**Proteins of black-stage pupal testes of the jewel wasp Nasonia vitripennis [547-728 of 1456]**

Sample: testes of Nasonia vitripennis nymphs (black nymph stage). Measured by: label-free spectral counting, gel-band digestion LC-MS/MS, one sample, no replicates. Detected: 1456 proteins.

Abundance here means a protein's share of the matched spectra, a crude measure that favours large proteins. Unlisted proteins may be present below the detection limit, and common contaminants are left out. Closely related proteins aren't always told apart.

rank,gene or accession,name,abundance (%)
547,100119416,G domain-containing protein,0.039
548,A0A7M7QRI1,Uncharacterized protein,0.039
549,A0A7M7QIP8,NADPH--cytochrome P450 reductase,0.039
550,100121222,Putative alpha-L-fucosidase,0.039
551,100120331,Inositol 2-dehydrogenase,0.039
552,A0A7M7LJY3,Ketoreductase domain-containing protein,0.039
553,A0A7M7PXA7,Ribonucleoside-diphosphate reductase,0.039
554,A0A7M7QLH5,C-type lectin domain-containing protein,0.039
555,100120887,MD-2-related lipid-recognition domain-containing protein,0.039
556,A0A7M7QQH8,"Dynein heavy chain, cytoplasmic",0.039
557,100116992,glutathione transferase,0.039
558,100123215,Zinc carboxypeptidase A 1,0.039
559,100121049,Gamma-interferon inducible lysosomal thiol reductase,0.039
560,100114168,Calponin,0.039
561,A0A7M7LSD1,"Lon protease homolog, mitochondrial",0.039
562,100124008,ATP synthase subunit b,0.039
563,A0A7M7QZ50,Septin-type G domain-containing protein,0.039
564,A0A7M7GD48,Upstream activation factor subunit spp27,0.039
565,100121570,Importin N-terminal domain-containing protein,0.039
566,100119718,small monomeric GTPase,0.036
567,A0A7M7TDD7,chymotrypsin,0.036
568,100114592,Small ribosomal subunit protein uS7 domain-containing protein,0.036
569,100115947,CAP-Gly domain-containing protein,0.036
570,A0A7M6UCP8,ADP-ribosylation factor,0.036
571,100117729,Transcriptional activator protein Pur-beta,0.036
572,100117452,Peptidoglycan-recognition protein,0.036
573,100117013,"Cysteine--tRNA ligase, cytoplasmic",0.036
574,100121139,Cytochrome P450,0.036
575,107980466,L-xylulose reductase,0.036
576,100113551,Histone H2A,0.036
577,A0A7M7QRV0,Class II aldolase/adducin N-terminal domain-containing protein,0.036
578,100114134,Histone H4,0.036
579,100117954,Aldehyde dehydrogenase domain-containing protein,0.036
580,100117852,PUA domain-containing protein,0.036
581,100116516,UBX domain-containing protein,0.036
582,100114193,Transcription factor BTF3,0.036
583,A0A7M7QLH7,CSD domain-containing protein,0.036
584,100122126,Thioredoxin domain-containing protein,0.036
585,100119629,26S proteasome non-ATPase regulatory subunit 4,0.036
586,100116961,Proteasome subunit beta,0.036
587,100122582,Leucine-rich repeat-containing protein 51,0.036
588,100115358,V-type proton ATPase subunit E,0.036
589,100114241,Dihydropteridine reductase,0.036
590,A0A7M7TAM9,P-type domain-containing protein,0.036
591,A0A7M7G7D8,Protein kintoun,0.036
592,A0A7M7H793,Golgi apparatus protein 1,0.036
593,100113719,Coatomer subunit epsilon,0.036
594,A0A7M7Q8K4,leucine--tRNA ligase,0.036
595,100122585,Band 7 domain-containing protein,0.036
596,100115735,PCI domain-containing protein,0.036
597,100115526,Phosphoenolpyruvate carboxykinase,0.036
598,A0A7M7M288,Valine--tRNA ligase,0.036
599,A0A7M7QEB7,Proteasomal ubiquitin receptor ADRM1 homolog,0.036
600,100122261,Proteasome inhibitor PI31 subunit,0.036
601,100122843,N-acetyl-D-glucosamine kinase,0.036
602,100123630,RING-type E3 ubiquitin transferase,0.036
603,100115866,Histone H3,0.036
604,100123466,Uridine 5'-monophosphate synthase,0.036
605,107980454,Uncharacterized protein,0.036
606,A0A7M7R4I9,SGTA homodimerisation domain-containing protein,0.036
607,A0A7M7Q9K0,Pyruvate dehydrogenase E1 component subunit alpha,0.033
608,100119668,N-sulfoglucosamine sulfohydrolase,0.033
609,A0A7M7PYN0,Small ribosomal subunit protein uS15,0.033
610,100122741,Methionine aminopeptidase,0.033
611,100115465,Small ribosomal subunit protein uS4,0.033
612,A0A7M7Q455,Septin,0.033
613,A0A7M7HCU2,Peptidase M20 dimerisation domain-containing protein,0.033
614,100123663,MADF domain-containing protein,0.033
615,A0A7M7LMT6,DNA damage-binding protein 1,0.033
616,100113507,40S ribosomal protein S15,0.033
617,100117860,Fumarylacetoacetase,0.033
618,100115825,Microsomal glutathione S-transferase 1,0.033
619,100114471,CLIP domain-containing serine protease,0.033
620,A0A7M7QD02,Thioredoxin domain-containing protein 9,0.033
621,A0A7M7PZS6,Metaxin-2,0.033
622,A0A7M7H8P6,DUF4795 domain-containing protein,0.033
623,A0A7M7H4A7,SCP domain-containing protein,0.033
624,100120768,RRM domain-containing protein,0.033
625,100115948,E2 ubiquitin-conjugating enzyme,0.033
626,A0A7M7QEB8,Rasputin,0.033
627,A0A7M7H4N6,Cilia- and flagella-associated protein 298,0.033
628,A0A7M7QEI5,AAA+ ATPase domain-containing protein,0.033
629,A0A7M7Q0I1,Importin subunit alpha,0.033
630,A0A7M7QHE3,Enhancer of mRNA-decapping protein 4,0.033
631,A0A7M7PV97,Ubiquitin carboxyl-terminal hydrolase 7,0.033
632,100113923,Tether containing UBX domain for GLUT4,0.033
633,100121050,La protein homolog,0.033
634,100121819,Uncharacterized protein,0.033
635,A0A7M7M1Y4,PCI domain-containing protein,0.033
636,100117585,Uncharacterized protein,0.033
637,A0A7M7TEI8,RRM domain-containing protein,0.033
638,A0A7M7QAL3,"Enoyl-CoA delta isomerase 1, mitochondrial",0.031
639,A0A7M7QFI6,Protein deacetylase HDAC6,0.031
640,A0A7M7J0D0,Uroporphyrinogen decarboxylase,0.031
641,A0A7M6UMU5,Eukaryotic translation initiation factor 3 subunit F,0.031
642,A0A7M7QIH2,Uncharacterized protein,0.031
643,100113525,NAD(P)-binding domain-containing protein,0.031
644,100120518,Mitochondrial-processing peptidase subunit alpha,0.031
645,A0A7M7GGH7,Uncharacterized protein,0.031
646,A0A7M7QXF9,Peptidase M14 domain-containing protein,0.031
647,A0A7M7GBE6,Uncharacterized protein,0.031
648,A0A7M7QHU2,Uncharacterized protein,0.031
649,A0A7M7TCX0,Major facilitator superfamily (MFS) profile domain-containing protein,0.031
650,A0A7M7G380,DNA/RNA non-specific endonuclease/pyrophosphatase/phosphodiesterase domain-containing protein,0.031
651,A0A7M7TAS3,"Delta(3,5)-Delta(2,4)-dienoyl-CoA isomerase, mitochondrial",0.031
652,A0A7M7T6M4,Apolipophorins,0.031
653,100118368,S-(hydroxymethyl)glutathione dehydrogenase,0.031
654,A0A7M7J117,Uncharacterized protein,0.031
655,A0A7M6UVL9,"Short-chain specific acyl-CoA dehydrogenase, mitochondrial",0.031
656,100114572,SHSP domain-containing protein,0.031
657,100118206,Large ribosomal subunit protein uL22,0.031
658,100114424,Activator of Hsp90 ATPase AHSA1-like N-terminal domain-containing protein,0.031
659,100119577,Serine/threonine-protein phosphatase 5,0.031
660,A0A7M7M1N1,type I protein arginine methyltransferase,0.031
661,100116282,Dynein axonemal assembly factor 10,0.031
662,A0A7M7H9F3,SET and MYND domain-containing protein 4,0.031
663,A0A7M7PVC3,Nudix hydrolase domain-containing protein,0.031
664,A0A7M7QQ42,aldehyde dehydrogenase (NAD(+)),0.031
665,A0A7M7QUW7,Thioredoxin domain-containing protein,0.031
666,A0A7M7QFR0,Uncharacterized protein,0.031
667,100116803,V-type proton ATPase subunit a,0.031
668,A0A7M7QFE0,MD-2-related lipid-recognition domain-containing protein,0.031
669,100117921,Large ribosomal subunit protein eL31,0.031
670,100120530,Inorganic pyrophosphatase,0.031
671,100119136,peptidylprolyl isomerase,0.031
672,100116222,GDP-L-fucose synthase,0.031
673,A0A7M7GBH0,Importin N-terminal domain-containing protein,0.031
674,A0A7M7TAD1,Neuroglian,0.031
675,100113931,40S ribosomal protein S15a,0.031
676,100123828,NEDD8-activating enzyme E1 regulatory subunit,0.031
677,A0A7M7G7M9,Serine/threonine-protein phosphatase,0.031
678,A0A7M7QLK1,L-type lectin-like domain-containing protein,0.031
679,100120074,COP9 signalosome complex subunit 2,0.031
680,100115956,Large ribosomal subunit protein eL22,0.031
681,100118923,vesicle-fusing ATPase,0.031
682,100123723,Acylphosphatase,0.031
683,100122812,Rieske domain-containing protein,0.031
684,100124233,Actin-related protein 3,0.031
685,A0A7M7ISK7,40S ribosomal protein S27,0.031
686,A0A7M7ITN2,Aminopeptidase,0.028
687,A0A7M7Q3N3,Enolase-phosphatase E1,0.028
688,100677983,Glutathione peroxidase,0.028
689,100121877,"Methylglutaconyl-CoA hydratase, mitochondrial",0.028
690,100117401,Ras-related protein Rab-11A,0.028
691,A0A7M7IR12,Peptidase M14 domain-containing protein,0.028
692,A0A7M7GIZ4,Ig-like domain-containing protein,0.028
693,100124224,Glycerate kinase,0.028
694,A0A7M7QLC9,Vinculin,0.028
695,A0A7M7QJF5,dynamin GTPase,0.028
696,100123956,Laminin subunit beta-2,0.028
697,100122344,ODAD1 central coiled coil region domain-containing protein,0.028
698,100117248,glutathione transferase,0.028
699,100123270,Major facilitator superfamily (MFS) profile domain-containing protein,0.028
700,100117685,"Complement component 1 Q subcomponent-binding protein, mitochondrial",0.028
701,A0A7M7H6R3,"Apoptosis-inducing factor 1, mitochondrial",0.028
702,A0A7M7Q0G9,Tubulin-specific chaperone D,0.028
703,100117145,CDGSH iron-sulfur domain-containing protein 2 homologue,0.028
704,100118315,Cytochrome c domain-containing protein,0.028
705,100116342,60S ribosomal protein L13,0.028
706,100122032,UBC core domain-containing protein,0.028
707,A0A7M7QBM7,LIM zinc-binding domain-containing protein,0.028
708,100122121,Amidophosphoribosyltransferase,0.028
709,100120253,"ATP synthase subunit d, mitochondrial",0.028
710,A0A7M7QQB5,Uncharacterized protein,0.028
711,A0A7M7PZZ0,Replication protein A subunit,0.028
712,100123659,GB1/RHD3-type G domain-containing protein,0.028
713,A0A7M7PVU2,Mitochondrial proton/calcium exchanger protein,0.028
714,100114184,Cullin-2,0.028
715,A0A7M7LKD0,USP domain-containing protein,0.028
716,A0A7M7QY84,Uncharacterized protein,0.028
717,100119002,Large ribosomal subunit protein eL30,0.028
718,100118140,Uncharacterized protein,0.028
719,A0A7M7QKG8,Chitin-binding type-2 domain-containing protein,0.028
720,A0A7M7H8M4,ATP-grasp domain-containing protein,0.028
721,100120037,Uncharacterized protein,0.028
722,100117959,Putative hydroxypyruvate isomerase,0.028
723,A0A7M7Q521,Cytochrome b5 heme-binding domain-containing protein,0.028
724,OBP09,Putative odorant binding protein 9,0.028
725,100117356,Tektin,0.028
726,A0A7M7TDP1,Cytochrome c1,0.028
727,A0A7M7G4Z2,RNA helicase,0.028
728,A0A7M7T8S0,Eukaryotic translation initiation factor 3 subunit I,0.028